# Setd5 Histone-lysine N-methyltransferase SETD5, Mus musculus

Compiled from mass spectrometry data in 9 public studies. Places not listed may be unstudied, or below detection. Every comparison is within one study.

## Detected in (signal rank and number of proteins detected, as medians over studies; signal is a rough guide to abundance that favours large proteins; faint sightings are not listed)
* 3T3-L1 adipocytes; no. 790 of 3000 (1 study)
* E0771 cells; no. 4100 of 6000 (1 study)
* IMG microglial cells; no. 5700 of 8300 (1 study)

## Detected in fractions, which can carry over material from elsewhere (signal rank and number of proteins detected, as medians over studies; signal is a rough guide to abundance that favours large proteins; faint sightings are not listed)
* brain microvessels, microvascular fragments; no. 1700 of 9100 (1 study)

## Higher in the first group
* LPS and IL-4 (24 h) vs naive — CD19+ B cells sorted from lymph nodes of adult C57BL/6 mice — 5.5× (n=3)

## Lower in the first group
* Compound 27 Elovl1 inhibitor (7 days) vs vehicle — membrane fraction of bone marrow cells from INR leukemic mice co-cultured with bone marrow endothelial cells — 2.9× (n=3)

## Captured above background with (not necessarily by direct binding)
* anti-MYT1L pull-down vs IgG control, in wild-type mice — immunoprecipitates from brain hemispheres of newborn (P0) mice — quantified only in WT MYT1L IP (n=3)

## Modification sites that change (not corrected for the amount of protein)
* S1043 phosphorylation (Q5XJV7): 4OHT induction of cRAF-ErT2 (2 h) vs non-induced, both with DMSO — Erk1-knockout, Erk2-null mouse embryonic stem cells expressing analogue-sensitive Erk2 Q103A and inducible cRAF-ErT2 — 1.7× lower (n=3)
* S81 and/or S84 phosphorylation (Q5XJV7): 4OHT induction of cRAF-ErT2 (2 h) vs non-induced, both with DMSO — Erk1-knockout, Erk2-null mouse embryonic stem cells expressing analogue-sensitive Erk2 Q103A and inducible cRAF-ErT2 — 2.1× lower (n=3)
* S852 and/or T855 phosphorylation (Q5XJV7): JAK2 V617F vs wild-type JAK2, both untreated — mouse Ba/F3 pro-B cells expressing JAK2 — 1.7× higher (n=4)